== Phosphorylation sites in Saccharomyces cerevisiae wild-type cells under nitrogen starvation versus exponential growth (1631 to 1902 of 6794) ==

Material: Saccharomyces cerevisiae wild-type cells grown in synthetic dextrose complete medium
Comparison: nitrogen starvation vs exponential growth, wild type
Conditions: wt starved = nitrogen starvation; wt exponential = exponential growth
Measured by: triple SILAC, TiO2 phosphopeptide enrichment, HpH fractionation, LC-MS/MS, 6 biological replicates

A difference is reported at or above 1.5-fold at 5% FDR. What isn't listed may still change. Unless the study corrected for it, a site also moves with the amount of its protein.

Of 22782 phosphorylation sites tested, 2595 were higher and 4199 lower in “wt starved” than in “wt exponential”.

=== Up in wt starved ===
ACT1 Y198 (Actin) [P60010]	2.6×, 3/3 agree, q=0.005
RTK1 S164 (Probable serine/threonine-protein kinase RTK1) [Q12100]	2.6×, 6/6 agree, q=3e-05
RIO1 S376 (Serine/threonine-protein kinase RIO1) [Q12196]	2.6×, 5/5 agree, q=6e-05
SSO1 S59 (Protein SSO1) [P32867]	2.6×, 2/2 agree, q=0.03
TOM70 S78 (Mitochondrial import receptor subunit TOM70) [P07213]	2.6×, 5/5 agree, q=2e-05
HIR1 S507 (Protein HIR1) [P32479]	2.6×, 3/3 agree, q=0.0002
MSL5 T392 (Branchpoint-bridging protein) [Q12186]	2.6×, 2/2 agree, q=0.007
SAT4 S158 (Serine/threonine-protein kinase HAL4/SAT4) [P25333]	2.6×, 5/5 agree, q=0.0001
NVJ1 S285 (Nucleus-vacuole junction protein 1) [P38881]	2.5×, 6/6 agree, q=2e-06
MKS1 S146 (Negative regulator of RAS-cAMP pathway) [P34072]	2.5×, 5/5 agree, q=2e-05
AVT3 S49 (Vacuolar amino acid transporter 3) [P36062]	2.5×, 4/4 agree, q=2e-05
BGL2 S137 (Glucan 1,3-beta-glucosidase) [P15703]	2.5×, 2/2 agree, q=0.003
STE4 T338 (Guanine nucleotide-binding protein subunit beta) [P18851]	2.5×, 2/2 agree, q=0.003
TOM70 S77 (Mitochondrial import receptor subunit TOM70) [P07213]	2.5×, 5/5 agree, q=2e-05
YNL058C S285 (Vacuolar membrane protein YNL058C) [P53947]	2.5×, 4/4 agree, q=0.01
TIF1 S11 (ATP-dependent RNA helicase eIF4A) [P10081]	2.5×, 6/6 agree, q=2e-06
MNR2 S152 (Manganese resistance protein MNR2) [P35724]	2.5×, 6/6 agree, q=5e-06
ALY2 S9 (Arrestin-related trafficking adapter 3) [P47029]	2.5×, 6/6 agree, q=4e-07
IES1 T518 (Ino eighty subunit 1) [P43579]	2.5×, 3/3 agree, q=0.0007
PTP1 S282 (Tyrosine-protein phosphatase 1) [P25044]	2.5×, 4/4 agree, q=0.001
RTS3 S30 (Protein phosphatase type 2A regulatory subunit RTS3) [P53289]	2.5×, 6/6 agree, q=3e-07
LDB19 S623 (Protein LDB19) [Q12502]	2.5×, 6/6 agree, q=0.003
SPT20 S593 (SAGA complex subunit SPT20) [P50875]	2.5×, 4/4 agree, q=0.0008
NVJ1 T251 (Nucleus-vacuole junction protein 1) [P38881]	2.5×, 6/6 agree, q=8e-07
PPZ2 S111 (Serine/threonine-protein phosphatase PP-Z2) [P33329]	2.5×, 4/4 agree, q=0.0001
SNF12 S13 (Transcription regulatory protein SNF12) [P53628]	2.5×, 5/5 agree, q=5e-05
YLR257W S238 (Uncharacterized protein YLR257W) [Q06146]	2.5×, 6/6 agree, q=4e-07
ATG41 S20 (Autophagy-related protein 41) [Q12048]	2.5×, 2/2 agree, q=0.003
PCL7 T52 (PHO85 cyclin-7) [P40186]	2.5×, 4/4 agree, q=0.001
HBT1 S990 (Protein HBT1) [Q07653]	2.5×, 2/2 agree, q=0.003
CRP1 S126 (Cruciform DNA-recognizing protein 1) [P38845]	2.5×, 5/5 agree, q=0.0002
KIP2 S286 (Kinesin-like protein KIP2) [P28743]	2.5×, 3/3 agree, q=0.0009
SKG1 S75 (Suppressor of lethality of KEX2 GAS1 double null mutant protein 1) [P36169]	2.5×, 4/4 agree, q=0.0009
SRP68 T249 (Signal recognition particle subunit SRP68) [P38687]	2.5×, 4/4 agree, q=0.03
YDL199C T86 (Putative metabolite transport protein YDL199C) [Q12407]	2.5×, 4/4 agree, q=0.0007
MDS3 T949 (Negative regulator of sporulation MDS3) [P53094]	2.5×, 6/6 agree, q=6e-05
ALY2 S213 (Arrestin-related trafficking adapter 3) [P47029]	2.5×, 6/6 agree, q=4e-07
YMR196W S1016 (Uncharacterized protein YMR196W) [Q04336]	2.5×, 6/6 agree, q=0.001
TRM10 S286 (tRNA (guanine(9)-N1)-methyltransferase) [Q12400]	2.5×, 3/3 agree, q=0.007
PGI1 S246 (Glucose-6-phosphate isomerase) [P12709]	2.5×, 6/6 agree, q=9e-07
YVC1 S3 (Calcium channel YVC1) [Q12324]	2.5×, 4/4 agree, q=0.001
NUR1 S417 (Nuclear rim protein 1) [Q12066]	2.5×, 6/6 agree, q=3e-06
PPZ2 T271 (Serine/threonine-protein phosphatase PP-Z2) [P33329]	2.5×, 6/6 agree, q=5e-05
AZF1 S325 (Transcription factor AZF1) [P41696]	2.5×, 6/6 agree, q=2e-05
FLC3 S662 (Putative flavin carrier protein 3) [P53121]	2.5×, 6/6 agree, q=0.001
EFR3 S734 (Protein EFR3) [Q03653]	2.5×, 5/5 agree, q=0.0002
MYO4 T803 and/or S806 (Myosin-4) [P32492]	2.5×, 3/3 agree, q=0.0007
TDA11 S244 (Topoisomerase I damage affected protein 11) [P38854]	2.5×, 6/6 agree, q=4e-07
DSN1 S2 (Kinetochore-associated protein DSN1) [P40568]	2.5×, 6/6 agree, q=6e-06
MET13 S363 (Methylenetetrahydrofolate reductase 2) [P53128]	2.5×, 2/2 agree, q=0.003
PGI1 T223 (Glucose-6-phosphate isomerase) [P12709]	2.5×, 4/5 agree, q=0.03
ALD6 S262 (Magnesium-activated aldehyde dehydrogenase, cytosolic) [P54115]	2.5×, 6/6 agree, q=4e-07
NSG2 S90 (Protein NSG2) [P53898]	2.5×, 6/6 agree, q=4e-07
BUD3 S786 (Bud site selection protein 3) [P25558]	2.5×, 6/6 agree, q=0.0004
HOB2 S2432 (Protein YPR117W) [Q06116]	2.5×, 3/3 agree, q=0.007
ARO80 S156 (Transcriptional activator ARO80) [Q04052]	2.5×, 5/5 agree, q=0.0003
YPK9 S186 (Vacuolar cation-transporting ATPase YPK9) [Q12697]	2.5×, 3/3 agree, q=0.006
ORM2 T18 (Protein ORM2) [Q06144]	2.5×, 6/6 agree, q=8e-05
ARP8 S233 (Actin-like protein ARP8) [Q12386]	2.5×, 6/6 agree, q=4e-07
TEF1 S173 (Elongation factor 1-alpha) [P02994]	2.5×, 6/6 agree, q=8e-07
SYH1 S644 (SMY2 homolog 2) [Q02875]	2.5×, 6/6 agree, q=4e-06
RGI1 S75 (Respiratory growth induced protein 1) [P40043]	2.5×, 4/4 agree, q=0.02
PTK2 S632 (Serine/threonine-protein kinase PTK2/STK2) [P47116]	2.5×, 6/6 agree, q=2e-05
MAM3 S443 (Protein MAM3) [Q12296]	2.5×, 6/6 agree, q=0.002
CDC13 S336 (Cell division control protein 13) [P32797]	2.5×, 6/6 agree, q=4e-06
IDH2 T153 (Isocitrate dehydrogenase [NAD] subunit 2, mitochondrial) [P28241]	2.5×, 6/6 agree, q=0.003
TIF4632 S74 (Eukaryotic initiation factor 4F subunit p130) [P39936]	2.5×, 6/6 agree, q=1e-06
RDS2 S194 (Regulator of drug sensitivity 2) [P19541]	2.5×, 6/6 agree, q=6e-06
RPH1 S557 (DNA damage-responsive transcriptional repressor RPH1) [P39956]	2.4×, 6/6 agree, q=1e-06
BOI1 S104 (BEM1-interacting protein 1) [P38041]	2.4×, 6/6 agree, q=2e-06
DCP2 T471 (m7GpppN-mRNA hydrolase) [P53550]	2.4×, 3/3 agree, q=0.01
SEC18 S221 (Vesicular-fusion protein SEC18) [P18759]	2.4×, 6/6 agree, q=4e-07
HPC2 S265 (Histone promoter control protein 2) [Q01448]	2.4×, 6/6 agree, q=4e-07
MSC3 S402 (Meiotic sister-chromatid recombination protein 3) [Q05812]	2.4×, 2/2 agree, q=0.003
IRA1 S956 (Inhibitory regulator protein IRA1) [P18963]	2.4×, 5/5 agree, q=0.0002
EIS1 S763 (Eisosome protein 1) [Q05050]	2.4×, 6/6 agree, q=3e-06
GLN3 S717 (Nitrogen regulatory protein GLN3) [P18494]	2.4×, 3/3 agree, q=0.0003
PMD1 S1640 (Negative regulator of sporulation PMD1) [P32634]	2.4×, 5/5 agree, q=7e-05
SRO9 T92 (RNA-binding protein SRO9) [P25567]	2.4×, 6/6 agree, q=7e-06
GCR1 S534 (Glycolytic genes transcriptional activator GCR1) [P07261]	2.4×, 2/2 agree, q=0.003
NPR2 S382 (Nitrogen permease regulator 2) [P39923]	2.4×, 6/6 agree, q=4e-07
BLM10 T66 (Proteasome activator BLM10) [P43583]	2.4×, 2/2 agree, q=0.003
KSP1 S883 (Serine/threonine-protein kinase KSP1) [P38691]	2.4×, 6/6 agree, q=4e-05
NPR1 S34 (Nitrogen permease reactivator protein) [P22211]	2.4×, 4/4 agree, q=0.002
SPO14 S83 (Phospholipase D1) [P36126]	2.4×, 2/2 agree, q=0.003
YAK1 S128 (Dual specificity protein kinase YAK1) [P14680]	2.4×, 6/6 agree, q=4e-07
TIF3 S87 (Eukaryotic translation initiation factor 4B) [P34167]	2.4×, 3/3 agree, q=0.0004
TNA1 T66 (High-affinity nicotinic acid transporter) [P53322]	2.4×, 6/6 agree, q=0.0002
INP1 S4 (Inheritance of peroxisomes protein 1) [Q03694]	2.4×, 6/6 agree, q=0.0002
VPS20 S147 (Vacuolar protein sorting-associated protein 20) [Q04272]	2.4×, 4/4 agree, q=0.002
PAN1 T995 (Actin cytoskeleton-regulatory complex protein PAN1) [P32521]	2.4×, 6/6 agree, q=0.0008
ATG1 S418 (Serine/threonine-protein kinase ATG1) [P53104]	2.4×, 4/4 agree, q=0.0004
ISW1 T694 (ISWI chromatin-remodeling complex ATPase ISW1) [P38144]	2.4×, 6/6 agree, q=9e-06
YGR237C S119 (Uncharacterized protein YGR237C) [P50089]	2.4×, 6/6 agree, q=1e-06
MCM4 S76 (DNA replication licensing factor MCM4) [P30665]	2.4×, 2/2 agree, q=0.003
TOP2 T1250 (DNA topoisomerase 2) [P06786]	2.4×, 6/6 agree, q=1e-05
ATG31 S128 (Autophagy-related protein 31) [Q12421]	2.4×, 5/5 agree, q=0.0006
SPO14 S121 (Phospholipase D1) [P36126]	2.4×, 4/4 agree, q=0.0001
LCB4 S131 (Sphingoid long chain base kinase 4) [Q12246]	2.4×, 6/6 agree, q=4e-05
STB3 S33 (Protein STB3) [Q12427]	2.4×, 6/6 agree, q=0.001
CAF120 S467 (CCR4-NOT transcriptional complex subunit CAF120) [P53836]	2.4×, 3/3 agree, q=0.02
PEP8 S216 (Carboxypeptidase Y-deficient protein 8) [P40335]	2.4×, 6/6 agree, q=8e-07
RPS5 S208 (Small ribosomal subunit protein uS7) [P26783]	2.4×, 6/6 agree, q=3e-06
BAS1 S665 (Myb-like DNA-binding protein BAS1) [P22035]	2.4×, 6/6 agree, q=0.0001
YNG2 S183 (Chromatin modification-related protein YNG2) [P38806]	2.4×, 6/6 agree, q=4e-07
ATG11 S935 (Autophagy-related protein 11) [Q12527]	2.4×, 4/4 agree, q=0.001
BEM2 S1803 (GTPase-activating protein BEM2/IPL2) [P39960]	2.4×, 2/2 agree, q=0.003
ISF1 S284 (Increasing suppression factor 1) [P32488]	2.4×, 6/6 agree, q=0.0001
HXT5 S22 (Probable glucose transporter HXT5) [P38695]	2.4×, 6/6 agree, q=0.0006
LAC1 S9 (Ceramide synthase LAC1) [P28496]	2.4×, 6/6 agree, q=7e-07
YPR145C-A S52 (Uncharacterized protein YPR145C-A) [Q2V2P0]	2.4×, 4/4 agree, q=2e-05
RPS1A T173 (Small ribosomal subunit protein eS1A) [P33442]	2.4×, 2/2 agree, q=0.003
YGR237C S113 (Uncharacterized protein YGR237C) [P50089]	2.4×, 2/2 agree, q=0.003
SIS2 S69 (Phosphopantothenoylcysteine decarboxylase subunit SIS2) [P36024]	2.4×, 6/6 agree, q=7e-07
ATG9 S241 (Autophagy-related protein 9) [Q12142]	2.4×, 3/3 agree, q=0.0003
UBX7 S395 (UBX domain-containing protein 7) [P38349]	2.4×, 6/6 agree, q=2e-06
SDS3 S230 (Transcriptional regulatory protein SDS3) [P40505]	2.4×, 5/5 agree, q=5e-05
YLR419W T13 (Putative ATP-dependent RNA helicase YLR419W) [Q06698]	2.4×, 6/6 agree, q=4e-07
DAL81 T785 (Transcriptional activator protein DAL81) [P21657]	2.4×, 5/5 agree, q=3e-06
PGK1 S318 (Phosphoglycerate kinase) [P00560]	2.4×, 4/4 agree, q=0.05
PHO23 S252 (Transcriptional regulatory protein PHO23) [P50947]	2.4×, 5/5 agree, q=2e-05
WHI2 S241 (Growth regulation protein) [P12611]	2.4×, 2/2 agree, q=0.003
VPS8 S35 (Vacuolar protein sorting-associated protein 8) [P39702]	2.4×, 4/4 agree, q=0.0003
TSL1 S323 (Trehalose synthase complex regulatory subunit TSL1) [P38427]	2.4×, 5/5 agree, q=7e-05
ETT1 S33 (Enhancer of translation termination 1) [Q08421]	2.4×, 6/6 agree, q=2e-06
HXT1 S9 (Low-affinity glucose transporter HXT1) [P32465]	2.4×, 6/6 agree, q=0.0003
HXT3 S9 (Low-affinity glucose transporter HXT3) [P32466]	2.4×, 6/6 agree, q=0.0003
DNF3 S677 (Probable phospholipid-transporting ATPase DNF3) [Q12674]	2.4×, 6/6 agree, q=6e-07
PIN4 S194 (RNA-binding protein PIN4) [P34217]	2.4×, 6/6 agree, q=4e-07
ETT1 T34 (Enhancer of translation termination 1) [Q08421]	2.4×, 6/6 agree, q=4e-07
PIG2 S52 (GSY2-interacting protein PIG2) [P40187]	2.4×, 4/4 agree, q=0.0001
TIF3 T356 (Eukaryotic translation initiation factor 4B) [P34167]	2.4×, 2/2 agree, q=0.004
MAM3 S447 (Protein MAM3) [Q12296]	2.4×, 6/6 agree, q=2e-06
GIS1 S425 (Transcriptional activator/repressor GIS1) [Q03833]	2.4×, 6/6 agree, q=4e-07
PPZ1 S198 (Serine/threonine-protein phosphatase PP-Z1) [P26570]	2.4×, 6/6 agree, q=4e-07
SGN1 S229 (RNA-binding protein SGN1) [P40561]	2.4×, 6/6 agree, q=4e-07

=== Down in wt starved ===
SRV2 S519 (Adenylyl cyclase-associated protein) [P17555]	3.3×, 4/4 agree, q=0.008
PET191 S104 (Mitochondrial protein PET191) [Q02772]	3.3×, 6/6 agree, q=0.003
REG1 S570 (Resistance to glucose repression protein 1) [Q00816]	3.3×, 6/6 agree, q=3e-06
ZRT2 T224 (Zinc-regulated transporter 2) [Q12436]	3.3×, 6/6 agree, q=2e-07
PUF3 S207 (mRNA-binding protein PUF3) [Q07807]	3.3×, 6/6 agree, q=6e-07
PMA1 S10 (Plasma membrane ATPase 1) [P05030]	3.3×, 5/5 agree, q=0.01
STB3 S231 (Protein STB3) [Q12427]	3.3×, 6/6 agree, q=0.0005
PEX21 S244 (Peroxisomal protein PEX21) [P50091]	3.3×, 6/6 agree, q=1e-06
RCF1 S150 (Respiratory supercomplex factor 1, mitochondrial) [Q03713]	3.3×, 2/2 agree, q=0.002
PMD1 T1624 (Negative regulator of sporulation PMD1) [P32634]	3.3×, 4/4 agree, q=3e-05
YGR250C Y479 (Uncharacterized RNA-binding protein YGR250C) [P53316]	3.3×, 3/3 agree, q=0.006
SBE22 S227 (Protein SBE22) [P38814]	3.3×, 5/5 agree, q=0.001
SAC7 T464 (GTPase-activating protein SAC7) [P17121]	3.3×, 6/6 agree, q=0.004
ROD1 S6 (Protein ROD1) [Q02805]	3.3×, 6/6 agree, q=9e-06
DOT6 S253 (Transcriptional regulatory protein DOT6) [P40059]	3.3×, 6/6 agree, q=0.0009
LYP1 T90 (Lysine-specific permease) [P32487]	3.3×, 6/6 agree, q=0.0001
MRC1 S924 (Mediator of replication checkpoint protein 1) [P25588]	3.3×, 2/2 agree, q=0.002
CAF120 S845 (CCR4-NOT transcriptional complex subunit CAF120) [P53836]	3.3×, 2/2 agree, q=0.002
IST2 T823 (Increased sodium tolerance protein 2) [P38250]	3.3×, 6/6 agree, q=4e-07
RPG1 T932 (Eukaryotic translation initiation factor 3 subunit A) [P38249]	3.3×, 6/6 agree, q=6e-06
GLN3 S224 (Nitrogen regulatory protein GLN3) [P18494]	3.3×, 4/4 agree, q=0.004
KEL1 T572 (Kelch repeat-containing protein 1) [P38853]	3.3×, 6/6 agree, q=2e-07
MCM4 S119 (DNA replication licensing factor MCM4) [P30665]	3.3×, 5/5 agree, q=0.002
LAC1 S58 (Ceramide synthase LAC1) [P28496]	3.3×, 6/6 agree, q=0.0005
SUR7 S293 (Protein SUR7) [P54003]	3.3×, 6/6 agree, q=2e-07
AIM20 S139 (Altered inheritance of mitochondria protein 20) [P40451]	3.3×, 6/6 agree, q=3e-05
BRE5 S176 (UBP3-associated protein BRE5) [P53741]	3.3×, 5/5 agree, q=1e-06
SND1 S694 (SRP-independent targeting protein 1) [Q04007]	3.3×, 4/4 agree, q=3e-05
BUD6 S23 (Bud site selection protein 6) [P41697]	3.3×, 2/2 agree, q=0.002
PAR32 S134 (Protein PAR32) [Q12515]	3.3×, 5/6 agree, q=0.04
YNL144C S503 (Uncharacterized protein YNL144C) [P53907]	3.3×, 6/6 agree, q=2e-05
PXR1 S230 (Protein PXR1) [P53335]	3.3×, 6/6 agree, q=2e-07
ALT1 S77 (Alanine aminotransferase, mitochondrial) [P52893]	3.3×, 4/4 agree, q=0.005
SPC105 S246 (Outer kinetochore KNL1 complex subunit SPC105) [P53148]	3.3×, 3/3 agree, q=0.0002
AVT4 S34 (Vacuolar amino acid transporter 4) [P50944]	3.3×, 6/6 agree, q=3e-07
YBR138C S138 (Uncharacterized protein YBR138C) [P38277]	3.3×, 5/5 agree, q=2e-05
REG1 S925 (Resistance to glucose repression protein 1) [Q00816]	3.3×, 6/6 agree, q=5e-05
HAP1 S754 (Heme-responsive zinc finger transcription factor HAP1) [P0CE41]	3.3×, 2/2 agree, q=0.002
IQG1 S43 (Ras GTPase-activating-like protein IQG1) [Q12280]	3.3×, 6/6 agree, q=4e-06
PBS2 T212 (MAP kinase kinase PBS2) [P08018]	3.3×, 6/6 agree, q=2e-07
SIP2 S76 (SNF1 protein kinase subunit beta-2) [P34164]	3.3×, 4/4 agree, q=0.0008
YJR098C S483 (Uncharacterized protein YJR098C) [P47139]	3.3×, 5/5 agree, q=1e-06
SLD2 S3 (DNA replication regulator SLD2) [P34252]	3.3×, 3/3 agree, q=0.001
HRK1 T161 (Serine/threonine-protein kinase HRK1) [Q08732]	3.2×, 2/2 agree, q=0.002
BNS1 S97 (Protein BNS1) [P50084]	3.2×, 6/6 agree, q=5e-07
RIM15 T1360 (Serine/threonine-protein kinase RIM15) [P43565]	3.2×, 2/2 agree, q=0.002
MCA1 S325 (Metacaspase-1) [Q08601]	3.2×, 5/5 agree, q=5e-06
PAT1 S78 (Deadenylation-dependent mRNA-decapping factor PAT1) [P25644]	3.2×, 6/6 agree, q=2e-06
MRC1 T191 (Mediator of replication checkpoint protein 1) [P25588]	3.2×, 4/4 agree, q=0.002
ROD1 S722 (Protein ROD1) [Q02805]	3.2×, 6/6 agree, q=2e-06
IRA2 S1018 (Inhibitory regulator protein IRA2) [P19158]	3.2×, 6/6 agree, q=2e-07
SGN1 T42 (RNA-binding protein SGN1) [P40561]	3.2×, 6/6 agree, q=3e-07
LSB3 T384 (LAS seventeen-binding protein 3) [P43603]	3.2×, 6/6 agree, q=0.0006
SPT23 T476 (Protein SPT23) [P35210]	3.2×, 2/2 agree, q=0.007
CCH1 S195 (Calcium-channel protein CCH1) [P50077]	3.2×, 3/3 agree, q=0.0003
TEC1 S391 (Ty transcription activator TEC1) [P18412]	3.2×, 4/4 agree, q=5e-05
TOM1 T232 (E3 ubiquitin-protein ligase TOM1) [Q03280]	3.2×, 4/4 agree, q=9e-05
NUP2 S68 (Nucleoporin NUP2) [P32499]	3.2×, 4/4 agree, q=2e-05
DMA2 T88 (E3 ubiquitin-protein ligase DMA2) [P53924]	3.2×, 5/5 agree, q=2e-06
NPR1 T301 (Nitrogen permease reactivator protein) [P22211]	3.2×, 5/6 agree, q=0.02
ROM2 S182 (RHO1 GDP-GTP exchange protein 2) [P51862]	3.2×, 5/5 agree, q=2e-06
EAP1 S338 (Protein EAP1) [P36041]	3.2×, 6/6 agree, q=1e-06
SKG3 S461 (Protein SKG3) [Q06315]	3.2×, 2/2 agree, q=0.002
PIN4 S197 (RNA-binding protein PIN4) [P34217]	3.2×, 6/6 agree, q=7e-07
NRM1 S94 (Transcription factor NRM1) [P53718]	3.2×, 3/3 agree, q=0.002
NPR1 S125 (Nitrogen permease reactivator protein) [P22211]	3.2×, 6/6 agree, q=8e-07
YLR352W S713 (F-box protein YLR352W) [Q06479]	3.2×, 4/4 agree, q=0.0004
RCO1 S68 (Transcriptional regulatory protein RCO1) [Q04779]	3.2×, 6/6 agree, q=3e-05
YJL181W S605 (UPF0508 protein YJL181W) [P46987]	3.2×, 4/4 agree, q=0.0001
SND1 S392 (SRP-independent targeting protein 1) [Q04007]	3.2×, 6/6 agree, q=2e-07
CAF120 S505 (CCR4-NOT transcriptional complex subunit CAF120) [P53836]	3.2×, 6/6 agree, q=6e-07
NHA1 T526 (Na(+)/H(+) antiporter) [Q99271]	3.2×, 4/4 agree, q=0.0004
RMD8 S9 (Sporulation protein RMD8) [P43620]	3.2×, 6/6 agree, q=1e-06
YBR071W S116 (Uncharacterized protein YBR071W) [P38243]	3.2×, 4/4 agree, q=0.0003
SYH1 T31 (SMY2 homolog 2) [Q02875]	3.2×, 6/6 agree, q=2e-07
MLF3 S320 (Protein MLF3) [P32047]	3.2×, 6/6 agree, q=9e-06
PIB2 T10 (Glutamine sensor PIB2) [P53191]	3.2×, 4/4 agree, q=0.0006
STP2 S343 (Transcription factor STP2) [P38704]	3.2×, 5/5 agree, q=1e-06
HAP1 S758 (Heme-responsive zinc finger transcription factor HAP1) [P0CE41]	3.2×, 6/6 agree, q=5e-06
GRX5 S13 (Monothiol glutaredoxin-5, mitochondrial) [Q02784]	3.2×, 6/6 agree, q=7e-07
HRK1 S160 (Serine/threonine-protein kinase HRK1) [Q08732]	3.2×, 6/6 agree, q=6e-06
MRC1 S121 (Mediator of replication checkpoint protein 1) [P25588]	3.2×, 6/6 agree, q=3e-06
TDA1 S522 (Serine/threonine-protein kinase TDA1) [Q03533]	3.2×, 6/6 agree, q=5e-07
MLF3 T169 (Protein MLF3) [P32047]	3.2×, 5/5 agree, q=2e-05
KEL1 T467 (Kelch repeat-containing protein 1) [P38853]	3.2×, 6/6 agree, q=3e-07
MSA1 S24 (G1-specific transcription factors activator MSA1) [Q08471]	3.2×, 6/6 agree, q=0.0004
WHI5 T164 (G1-specific transcriptional repressor WHI5) [Q12416]	3.2×, 6/6 agree, q=0.0001
FAP7 S188 (Adenylate kinase isoenzyme 6 homolog FAP7) [Q12055]	3.2×, 6/6 agree, q=5e-06
SAK1 S1065 (SNF1-activating kinase 1) [P38990]	3.2×, 2/2 agree, q=0.002
FRK1 S352 (Fatty acyl-CoA synthetase and RNA processing-associated kinase 1) [Q03002]	3.2×, 2/2 agree, q=0.002
BUD3 S794 (Bud site selection protein 3) [P25558]	3.2×, 6/6 agree, q=2e-05
RDH54 S53 (DNA repair and recombination protein RDH54) [P38086]	3.2×, 3/3 agree, q=0.0009
BEM2 T147 (GTPase-activating protein BEM2/IPL2) [P39960]	3.2×, 6/6 agree, q=2e-05
SET1 S511 (Histone-lysine N-methyltransferase, H3 lysine-4 specific) [P38827]	3.2×, 2/2 agree, q=0.02
HST3 S420 (NAD-dependent histone deacetylase HST3) [P53687]	3.2×, 6/6 agree, q=1e-05
MCM3 Y202 (DNA replication licensing factor MCM3) [P24279]	3.1×, 3/3 agree, q=0.0006
SHE1 S264 (Mitotic spindle-associated protein SHE1) [P38200]	3.1×, 2/2 agree, q=0.002
HCA4 S714 (ATP-dependent RNA helicase HCA4) [P20448]	3.1×, 6/6 agree, q=1e-06
SPA2 S795 (Protein SPA2) [P23201]	3.1×, 5/5 agree, q=0.001
GDS1 S368 (Protein GDS1) [P41913]	3.1×, 2/2 agree, q=0.002
MSA1 S54 (G1-specific transcription factors activator MSA1) [Q08471]	3.1×, 5/5 agree, q=0.005
SDH8 S83 (Succinate dehydrogenase assembly factor 4, mitochondrial) [P38345]	3.1×, 6/6 agree, q=2e-07
YJL016W S23 (Uncharacterized protein YJL016W) [P47072]	3.1×, 5/5 agree, q=0.0001
NET1 S798 (Nucleolar protein NET1) [P47035]	3.1×, 2/2 agree, q=0.005
IPI1 S35 (Pre-rRNA-processing protein IPI1) [P38803]	3.1×, 3/3 agree, q=0.0006
YML020W S17 (Uncharacterized protein YML020W) [Q03722]	3.1×, 4/4 agree, q=0.0002
YML6 S121 (Large ribosomal subunit protein uL4m) [P51998]	3.1×, 6/6 agree, q=2e-05
MLP2 S1079 (Protein MLP2) [P40457]	3.1×, 4/4 agree, q=0.0004
PIB2 S225 (Glutamine sensor PIB2) [P53191]	3.1×, 6/6 agree, q=0.0006
STE20 S291 (Serine/threonine-protein kinase STE20) [Q03497]	3.1×, 6/6 agree, q=2e-06
GIC1 T310 (GTPase-interacting component 1) [P38785]	3.1×, 4/4 agree, q=0.0004
NNK1 S179 (Nitrogen network kinase 1) [P36003]	3.1×, 5/5 agree, q=0.0006
MAS1 S114 (Mitochondrial-processing peptidase subunit beta) [P10507]	3.1×, 5/5 agree, q=0.003
GIP3 T240 (GLC7-interacting protein 3) [Q03016]	3.1×, 5/5 agree, q=3e-06
PIN4 S636 (RNA-binding protein PIN4) [P34217]	3.1×, 2/2 agree, q=0.002
RGC1 S969 (Regulator of the glycerol channel 1) [Q06108]	3.1×, 2/2 agree, q=0.002
YJR098C S486 (Uncharacterized protein YJR098C) [P47139]	3.1×, 2/2 agree, q=0.002
ULP2 S795 (Ubiquitin-like-specific protease 2) [P40537]	3.1×, 6/6 agree, q=9e-07
KIN82 T261 (Serine/threonine-protein kinase KIN82) [P25341]	3.1×, 5/5 agree, q=3e-06
AMN1 T135 (Antagonist of mitotic exit network protein 1) [P38285]	3.1×, 2/2 agree, q=0.002
ECM16 S125 (Probable ATP-dependent RNA helicase DHR1) [Q04217]	3.1×, 3/3 agree, q=0.0003
VAS1 T38 (Valine--tRNA ligase, mitochondrial) [P07806]	3.1×, 6/6 agree, q=2e-06
AVT4 T170 (Vacuolar amino acid transporter 4) [P50944]	3.1×, 5/5 agree, q=0.0002
LSO2 S6 (Protein LSO2) [Q3E772]	3.1×, 6/6 agree, q=0.0007
RTN1 T230 (Reticulon-like protein 1) [Q04947]	3.1×, 3/3 agree, q=0.05
SSF2 S284 (Ribosome biogenesis protein SSF2) [Q12153]	3.1×, 2/2 agree, q=0.002
ENB1 T24 (Siderophore iron transporter ENB1) [Q08299]	3.1×, 2/2 agree, q=0.01
MKK2 S132 (MAP kinase kinase MKK2/SSP33) [P32491]	3.1×, 3/3 agree, q=0.003
HAP1 S24 (Heme-responsive zinc finger transcription factor HAP1) [P0CE41]	3.1×, 2/2 agree, q=0.002
DPB11 S631 (DNA replication regulator DPB11) [P47027]	3.1×, 3/3 agree, q=0.005
AVT4 T35 (Vacuolar amino acid transporter 4) [P50944]	3.1×, 6/6 agree, q=0.0001
PHD1 S66 (Putative transcription factor PHD1) [P36093]	3.1×, 6/6 agree, q=4e-06
LAC1 S397 (Ceramide synthase LAC1) [P28496]	3.1×, 2/2 agree, q=0.002
MNR2 S114 (Manganese resistance protein MNR2) [P35724]	3.1×, 6/6 agree, q=2e-07
SST2 S592 (Protein SST2) [P11972]	3.1×, 6/6 agree, q=6e-06
UTR1 S519 (NAD(+) kinase) [P21373]	3.1×, 6/6 agree, q=5e-07